**Bos taurus IBSP Integrin-binding sialoprotein [Q28862]**

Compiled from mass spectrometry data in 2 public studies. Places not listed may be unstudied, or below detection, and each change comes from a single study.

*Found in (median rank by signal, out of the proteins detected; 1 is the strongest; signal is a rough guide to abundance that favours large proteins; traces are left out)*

- long bone — rank 38 of 90 (1 study)

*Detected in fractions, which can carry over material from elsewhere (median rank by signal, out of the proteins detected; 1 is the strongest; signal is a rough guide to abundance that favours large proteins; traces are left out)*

- bone, hydroxylamine extract of residue — rank 42 of 290 (1 study)
- bone, guanidine HCl extract — rank 120 of 620 (1 study)